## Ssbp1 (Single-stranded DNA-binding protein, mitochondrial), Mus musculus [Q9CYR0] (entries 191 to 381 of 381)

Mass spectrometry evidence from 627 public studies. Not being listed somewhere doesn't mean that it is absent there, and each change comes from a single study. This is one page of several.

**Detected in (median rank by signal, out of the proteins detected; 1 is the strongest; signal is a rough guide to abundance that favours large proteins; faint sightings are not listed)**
* cortical cultures (Mus musculus with Human alphaherpesvirus 1) — rank 2000 of 4100 (1 study)
* RAW264.7 cells (Mus musculus with Streptococcus suis) — rank 1600 of 2800 (1 study)
* urine — rank 1400 of 2000 (1 study)
* cytotoxic T cells — rank 2500 of 6400 (4 studies, 2200 to 2900)
* glomerulus — rank 2000 of 4200 (3 studies, 760 to 2000)
* neural retina — rank 2500 of 6200 (2 studies, 1700 to 3300)
* spinal cord neural stem cells — rank 2300 of 5400 (1 study)
* cecal submucosal edema — rank 1400 of 2100 (1 study)
* spermatocytes — rank 2600 of 7000 (1 study)
* bone marrow-derived dendritic cells (Mus musculus with Murine coronavirus) — rank 1600 of 2600 (1 study)
* B16-F10 cells — rank 2700 of 7400 (1 study)
* frontal cortex — rank 2300 of 5400 (2 studies, 2000 to 2700)
* muscle — rank 1900 of 3500 (2 studies, 1600 to 2200)
* superior mesenteric artery — rank 1600 of 2400 (1 study)
* forebrain excitatory neurons — rank 2200 of 4700 (1 study)
* sciatic nerve — rank 2700 of 6700 (4 studies, 2100 to 3100)
* lineage-negative bone marrow cells — rank 2100 of 4000 (1 study)
* T-cell blasts — rank 2100 of 4100 (1 study)
* hippocampus — rank 2400 of 5300 (19 studies, middle half 2100 to 2800)
* brain — rank 2500 of 5800 (30 studies, middle half 2100 to 3000)
* lymph node fibroblastic reticular cells — rank 1700 of 2800 (1 study)
* peritoneal mast cells — rank 2300 of 4700 (1 study)
* astrocytes — rank 2800 of 6800 (2 studies, 720 to 4800)
* tendon — rank 2000 of 3600 (1 study)
* hypothalamus — rank 2700 of 6700 (4 studies, 2400 to 3000)
* corpus callosum — rank 2400 of 5100 (2 studies, 1200 to 3600)
* iKras PDAC cells — rank 2400 of 5100 (1 study)
* podocytes — rank 2000 of 3500 (1 study)
* hippocampal neurons — rank 2900 of 7300 (2 studies, 2500 to 3300)
* spinal cord stem cell cultures — rank 2400 of 4900 (1 study)
* macrophages — rank 2500 of 5500 (2 studies, 2400 to 2600)
* cortex — rank 2500 of 5400 (2 studies, 1900 to 3100)
* skin — rank 1800 of 2700 (3 studies, 1600 to 1800)
* rectus femoris muscle — rank 1800 of 2700 (1 study)
* skin fibroblasts — rank 2500 of 5400 (1 study)
* striatum — rank 2600 of 5700 (7 studies, 1900 to 3200)
* colon epithelial cells — rank 2400 of 4700 (5 studies, 1700 to 3900)
* mesangial cells — rank 2000 of 3500 (1 study)
* NCU10K cells — rank 2100 of 3600 (1 study)
* activated splenocytes — rank 2500 of 5000 (1 study)
* preMegE bone marrow progenitors — rank 2300 of 4200 (1 study)
* calvarial osteoblasts — rank 2500 of 4800 (1 study)
* bone marrow — rank 3100 of 7600 (2 studies, 1900 to 4400)
* preosteoclasts — rank 2700 of 5600 (1 study)
* forebrain — rank 3100 of 7600 (1 study)
* Pfa1 embryonic fibroblasts — rank 1900 of 2800 (1 study)
* submandibular gland — rank 2300 of 3900 (1 study)
* lung neutrophils — rank 2400 of 4200 (1 study)
* back skin — rank 2200 of 3600 (1 study)
* MutuDC cells — rank 3000 of 6400 (1 study)
* granulosa cells — rank 2100 of 3200 (1 study)
* AML cells — rank 2800 of 5600 (1 study)
* bone marrow neutrophils — rank 2500 of 4200 (1 study)
* lens — rank 2100 of 3100 (2 studies, 2000 to 2200)
* brainstem — rank 2200 of 3300 (1 study)
* ventral tegmental area — rank 2200 of 3200 (1 study)
* pancreatic cancer organoids — rank 2800 of 5100 (1 study)
* alveolar type 2 cells — rank 2400 of 3700 (1 study)
* round spermatids — rank 3200 of 7000 (1 study)
* forepaw — rank 2300 of 3500 (1 study)
* spinal cord — rank 2300 of 3300 (3 studies, 1800 to 3400)
* bone marrow monocytes — rank 2600 of 4100 (1 study)
* calvaria — rank 2700 of 4600 (1 study)
* small intestine — rank 3400 of 6900 (1 study)
* pericytes — rank 2900 of 5000 (1 study)
* lung tumor — rank 3100 of 5500 (1 study)
* CLU177 cells — rank 2700 of 4100 (1 study)
* thalamus — rank 3900 of 8800 (1 study)
* hippocampal CA pyramidal cell layer — rank 2600 of 3800 (1 study)
* glomerular endothelial cells — rank 2700 of 4000 (1 study)
* dentate gyrus granule cell layer — rank 2600 of 3700 (1 study)
* bEnd.3 cells — rank 3200 of 5600 (1 study)
* embryo head — rank 3700 of 7400 (1 study)
* nucleus pulposus — rank 2900 of 4300 (1 study)
* bone marrow inflammatory monocytes — rank 3700 of 6700 (1 study)
* midbrain — rank 3200 of 5100 (1 study)
* T cells — rank 3700 of 6100 (3 studies, 2800 to 3800)
* hematopoietic stem cells — rank 3300 of 5100 (2 studies, 930 to 5700)
* E0771 cells — rank 3700 of 6000 (1 study)
* glomeruli — rank 4700 of 9700 (1 study)
* liver sinusoidal endothelial cells — rank 4000 of 6500 (1 study)
* MIN6 cells — rank 5000 of 8300 (1 study)

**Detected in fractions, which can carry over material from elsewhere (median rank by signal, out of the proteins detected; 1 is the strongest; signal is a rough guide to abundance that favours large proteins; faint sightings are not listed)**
* mesothelial cells, membranes — rank 41 of 6000 (1 study)
* testis, extracellular vesicles — rank 63 of 500 (1 study)
* stem cells, chromatin — rank 200 of 4300 (1 study)
* GT1-7 cells, mitochondria — rank 210 of 3400 (1 study)
* brown adipocytes, mitochondria — rank 310 of 3200 (1 study)
* heart, membranes — rank 380 of 2700 (1 study)
* Neuro-2a cells, insoluble fraction — rank 220 of 800 (1 study)
* skeletal muscle, mitochondria — rank 270 of 1000 (1 study)
* heart, mitochondria — rank 330 of 1500 (4 studies, 130 to 610)
* embryonic stem cells, nucleus — rank 710 of 5400 (2 studies, 650 to 760)
* GT1-7 cells, light organelle pellet — rank 580 of 3500 (1 study)
* brain microvessels, microvascular fragments — rank 930 of 9100 (1 study)
* bone marrow, membranes — rank 950 of 8500 (1 study)
* liver, mitochondria — rank 480 of 2000 (3 studies, 110 to 630)
* kidney, mitochondria — rank 430 of 1600 (1 study)
* heart left ventricle, soluble fraction — rank 720 of 3800 (1 study)
* primary hepatocytes, culture medium — rank 620 of 2900 (1 study)
* brain, mitochondria — rank 600 of 2500 (2 studies, 400 to 800)
* retina photoreceptor segments, photoreceptor segments — rank 680 of 3000 (1 study)
* embryonic stem cells, mitotic chromosomes — rank 690 of 3100 (1 study)
* brown adipose tissue, mitochondria — rank 680 of 2900 (2 studies, 390 to 960)
* C2C12 cells, nucleus — rank 1000 of 5800 (1 study)
* bone marrow neutrophils, neutrophil extracellular traps (Mus musculus with SFTS virus) — rank 920 of 4200 (1 study)
* iKras PDAC cells, OOPS organic phase — rank 760 of 2600 (1 study)
* brain, synaptoneurosomes — rank 1100 of 4300 (1 study)
* cortical neuron neurites, neurites — rank 1200 of 4500 (1 study)
* small intestinal epithelial cells, membranes — rank 1400 of 6400 (1 study)
* embryonic stem cells, nuclear extract — rank 1100 of 3800 (1 study)
* hepatic stellate cells, membranes — rank 1200 of 3900 (1 study)
* hippocampus, synaptosomes — rank 1800 of 8100 (1 study)
* pluripotent stem cells, chromatin — rank 1600 of 5600 (1 study)
* gonadal white adipocytes, culture medium — rank 1800 of 6900 (1 study)
* striatum, synaptosomes — rank 2200 of 7800 (1 study)
* cerebral cortex, synaptosomes — rank 2300 of 8100 (1 study)

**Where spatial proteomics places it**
* mitochondrion — cortical neurons, liver, RAW264.7 cells

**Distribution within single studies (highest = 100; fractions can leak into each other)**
* left ventricle 100, right ventricle 75, left atrium 48, right atrium 38
* kidney 100, liver 86, brain 57
* skeletal muscle 100, muscle-tendon junction 82, tendon 32
* heart 100, skeletal muscle 50, brain 42, bone marrow 31, down to lung 16
* fractions of neural stem cells: nucleus 100, whole 33, cytosol 23
* cerebellum 100, olfactory bulb 91, tectum 59, striatum 54, down to hippocampus 45
* fractions of 4T1 cells: motile vesicles 100, blebbisomes 24, 2800 g pellet 8, large extracellular vesicles 3, down to small extracellular vesicles 1

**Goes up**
* blastocysts from C57BL/6J female x PWK/PhJ male mice, cultured in vitro from 8-cell embryos vs full-grown oocytes of C57BL/6J female mice | blastocyst vs full-grown oocyte | 1.8× (n=2)
* conditioned serum-free medium of differentiated C2C12 myotubes | insulin (10 nM, 6 h) vs untreated | 2.2× (n=5)
* primary CD4+ T cells from mice transduced with an empty vector | CD3/CD28 activation for 48 h vs non-stimulated, empty vector | 1.7× (n=4)
* mouse embryonic fibroblasts and early iPSC colonies during reprogramming with Yamanaka factors | CYLD-deficient vs wild-type, day 4 of reprogramming | 2× (n=3)
* mouse embryonic fibroblasts and early iPSC colonies during reprogramming with Yamanaka factors | day 3 vs day 0 of reprogramming, wild-type | 2× (n=3)
* mouse embryonic fibroblasts and early iPSC colonies during reprogramming with Yamanaka factors | day 3 vs day 0 of reprogramming, CYLD-deficient | 1.5× (n=3)
* gastrocnemius muscle of adult male mice | COX10 knockout vs wild type | 1.6× (n=3)
* liver of mice | liver-specific Lonp1 knockout vs wild type | 3.2× (n=3)
* primary hepatocytes isolated from liver of adult male C57BL/6NTac mice and 2D-cultured vs liver of adult male C57BL/6NTac mice | 24 h 2D culture of primary hepatocytes vs whole liver | 1.8× (n=8)
* YFP-high sorted Purkinje neurons of mice | Mfn2 knockout vs control, at 8 weeks | 1.7× (n=3)
* mouse RAW264.7 macrophage cells | heat stress vs control | 1.7× (n=3)
* 24 h urine collections from adult LRP2(fl/fl);apoE-Cre mice | proximal tubule megalin deletion vs Cre-negative control, before cardiac arrest and CPR | 6× (n=2)

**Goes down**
* B cells purified from lymph nodes of adult C57BL/6 mice | anti-IgM (40 h) vs naive | 1.5× (n=3)
* B cells purified from lymph nodes of adult C57BL/6 mice | anti-IgM + anti-CD40 (40 h) vs naive | 1.6× (n=3)
* B cells purified from lymph nodes of adult C57BL/6 mice | anti-IgM + anti-CD40 + IL-4 (40 h) vs naive | 1.6× (n=3)
* B cells purified from lymph nodes of adult C57BL/6 mice | anti-IgM + IL-4 (40 h) vs naive | 1.6× (n=3)
* primary CD4+ T cells from mice transduced with a Foxk1 vector vs primary CD4+ T cells from mice transduced with an empty vector | FOXK1 overexpression vs empty vector, both activated with CD3/CD28 for 48 h | 1.5× (n=4)
* cerebellar synaptosomes of postnatal day 14 mice | Cstb knockout vs wild type | 3.4× (n=5)
* in vitro activated cytotoxic T lymphocytes from mouse, maintained in IL-2 | Usp30 knockout vs wild type, IL-2 maintained | 4.3× (n=4)
* in vitro activated cytotoxic T lymphocytes from mouse, maintained in IL-2 | Usp30 knockout vs wild type, both restimulated with anti-CD3 for 4.5 h | 3.6× (n=4)
* in vitro activated cytotoxic T lymphocytes from mouse, maintained in IL-2 | Usp30 knockout vs wild type, both restimulated with anti-CD3 for 4.5 h plus cycloheximide | 4.3× (n=4)
* chromatin purified by SPACE from 46C mouse embryonic stem cells | 2i + LIF medium vs serum + LIF medium | 1.6× (n=2)
* mouse EPP2 pancreatic cancer cells with doxycycline-induced Cas9 | Elp3 knockout vs control, both with 50 nM rapamycin | 1.9× (n=5)
* ultrapure mitochondria isolated from hearts of 11-week-old mice | Ssbp1 knockout vs control | 14× (n=5)
* ultrapure mitochondria isolated from hearts of 17-week-old mice | Ssbp1 knockout vs control | 16× (n=5)
* CD11b-positive microglia isolated from cerebrum of mice | APP NL-G-F knock-in vs wild type, 12 months old | 2.3× (n=3)
* mouse NIH-3T3 fibroblasts | valinomycin vs vehicle | 5.2× (n=3)
* mouse NIH/3T3 fibroblasts | cycloheximide vs control | 2.2× (n=4)

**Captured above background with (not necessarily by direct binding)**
* BCR-ABL1 transformed mouse pre-B leukemia cells expressing Ikzf1 and Ikzf3 (non-targeting control CRISPR), anti-beta-catenin pull-downs vs BCR-ABL1 transformed mouse pre-B leukemia cells expressing Ikzf1 and Ikzf3 (non-targeting control CRISPR), anti-IgG control pull-downs | anti-beta-catenin pull-down vs IgG control pull-down, in wild-type cells | quantified only in WT beta-catenin IP (n=3)
* immunoprecipitates from BCR-ABL1-transformed mouse pre-B leukemia cells with inducible beta-catenin stabilization | anti-beta-catenin pull-down vs control IgG | quantified only in beta-catenin IP (n=3)
* RNA-bound peptides from brain cells of 12-week-old wild-type and R6/2 Huntington's disease model mice | UV cross-linked vs non-cross-linked, R6/2 model | 8.6× (n=5)
* APEX2 proximity-labelling streptavidin pull-downs from mouse C2C12 myoblasts | Twinkle-APEX2 vs empty vector | quantified only in Twinkle-APEX2 (n=3)
* APEX2 proximity-labelling streptavidin pull-downs from mouse C2C12 myoblasts | Twinkle-K320E-APEX2 vs empty vector | quantified only in K320E-APEX2 (n=3)
* anti-FLAG pull-downs from crude mitochondria of colon of 13-week-old mice | Tfam-FLAG vs wild-type anti-FLAG pull-down, high-salt buffer | quantified only in FLAG high salt (n=4)
* anti-V5 immunoprecipitates from mouse embryonic fibroblasts expressing V5-tagged ETV1 | V5-ETV1 anti-V5 pull-down vs V5 peptide-competed control | 39× (n=2)
* anti-FLAG pull-downs from Hdac1/2 double-knockout mouse embryonic stem cells | wild-type HDAC1-Flag pull-down vs no-rescue control pull-down | quantified only in HDAC1 WT (n=4)
* anti-FLAG pull-downs from crude mitochondria of heart of 13-week-old mice | Tfam-FLAG vs wild-type anti-FLAG pull-down, high-salt buffer | quantified only in FLAG high salt (n=4)
* antibody-guided proximity-labeling pull-downs from mouse RAW264.7 macrophage cells | SSBP1 antibody vs PABPC1 antibody | 32× (n=3)
* nucleic acid affinity pull-downs from lysates of mouse RAW 264.7 macrophages | RNA:ISD hybrid vs single-stranded ISD DNA | 4.2× (n=4)
* anti-VCAM1 and control IgG co-immunoprecipitations from hippocampal synaptosomes of mice | VCAM1 co-IP vs control IgG co-IP | 4× (n=4)

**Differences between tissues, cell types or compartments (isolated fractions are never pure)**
* extracellular vesicles from mouse 4T1 breast cancer cells | MoVes vs small EVs | 240× higher (n=3)
* extracellular vesicles from mouse 4T1 breast cancer cells | MoVes vs large EVs | 26× higher (n=3)
* Mus musculus | brain capillary fraction vs whole brain lysate | 1.7× higher (n=4)
* Mus musculus | isolated brain endothelial cells vs full brain tissue | 1.5× higher (n=4)
* Mus musculus | cerebellum vs frontal cortex | 1.9× higher (n=8)
* Mus musculus | GFP-positive interneurons vs GFP-negative cells, both sham | 1.6× lower (n=6)
* Mus musculus | dorsal spinal cord vs dorsal root ganglia | 1.6× higher (n=6)
* FACS-sorted cells from mouse embryonic stem cell-derived gastruloids | RFP-positive vs reporter-negative cells | 1.5× lower (n=3)
* Mus musculus mitochondria | heart vs brown adipose tissue | 1.7× higher (n=5)
* Mus musculus mitochondria | heart vs skeletal muscle mitochondria, fed | 2× lower (n=5)
* Mus musculus | kidney vs brain | 1.7× higher (n=2)
* Mus musculus | kidney vs brain | 1.4× higher (n=2)
* Mus musculus nuclear extract | kidney vs liver, ZT4 | 1.8× higher (n=3)
* heart tissue of mice | left atrium vs left ventricle | 2.1× lower (n=3)
* Mus musculus | liver vs brain | 1.5× higher (n=2)
* Mus musculus | liver vs brain | 1.4× higher (n=2)
* mouse neural stem cells | nucleus vs whole cell input | 2.9× higher (n=4)
* mouse neural stem cells | nucleus vs cytosol | 4.2× higher (n=4)
* Mus musculus | podocytes vs endothelial cells | 1.9× higher (n=5)
* Mus musculus | outer nuclear layer vs photoreceptor segments, in control mice | 13× lower (n=6)
* heart tissue of mice | right atrium vs right ventricle | 2× lower (n=3)
* soleus muscle of mice, dissected into parts | tendon vs central muscle | 3.1× lower (n=4)
* soleus muscle of mice, dissected into parts | tendon vs muscle-tendon junction | 2.7× lower (n=4)

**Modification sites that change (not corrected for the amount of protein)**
* S67 phosphorylation (Q9CYR0): mouse 3T3-L1 adipocytes differentiated in culture | dexamethasone vs untreated, both insulin-stimulated | 2.3× higher (n=4)
* S67 phosphorylation (Q9CYR0): mouse 3T3-L1 adipocytes differentiated in culture | dexamethasone vs untreated, both unstimulated | 2.9× higher (n=4)
* S67 phosphorylation (Q9CYR0): mouse Ba/F3 cells expressing FLT3-ITD with the insertion in the juxtamembrane domain | quizartinib (24 h) vs untreated | 3.6× higher (n=4)
* Y99 phosphotyrosine (Q9CYR0): mouse NMuMG mammary epithelial cells stably expressing the indicated construct | Fgfr2 lacking exon 18 vs full-length Fgfr2 | 2.4× higher (n=3)